# Kcnc2, Voltage-gated potassium channel KCNC2 in Mus musculus [Q14B80]

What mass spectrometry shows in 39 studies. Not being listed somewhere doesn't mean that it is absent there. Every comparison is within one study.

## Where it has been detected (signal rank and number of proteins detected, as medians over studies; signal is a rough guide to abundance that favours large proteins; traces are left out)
- cortex [no. 2500 of 6700 (1 study)]
- brain [no. 3200 of 6800 (16 studies, middle half 2500 to 4500)]
- cerebellum [no. 3100 of 6000 (1 study)]
- corpus callosum [no. 3000 of 5100 (2 studies, 2500 to 3500)]
- cerebral cortex [no. 3700 of 6800 (6 studies, 1700 to 5300)]
- hippocampus [no. 3700 of 6800 (10 studies, middle half 3000 to 4500)]
- retina [no. 3500 of 6100 (1 study)]
- prefrontal cortex [no. 4200 of 6300 (2 studies, 4100 to 4300)]
- thalamus [no. 5300 of 8800 (1 study)]
- striatum [no. 5400 of 8300 (2 studies, 5100 to 5700)]

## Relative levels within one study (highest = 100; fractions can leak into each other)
- cerebellum 100, cerebral cortex 52, hippocampus 39

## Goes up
- 4 weeks vs 1 week of age — brain of C57BL/6J mice — 3.6-fold (n=9)
- 4 weeks vs 1 week of age — kidney of C57BL/6J mice — 3.2-fold (n=10)

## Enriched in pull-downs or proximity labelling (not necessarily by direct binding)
- astrocyte TurboID endfoot pull-down vs tdTomato control pull-down, both PBS-injected — streptavidin pull-downs of biotinylated proteins from isolated cortical blood vessels of adult mice with astrocyte-specific AAV expression — quantified only in TurboID PBS (n=3)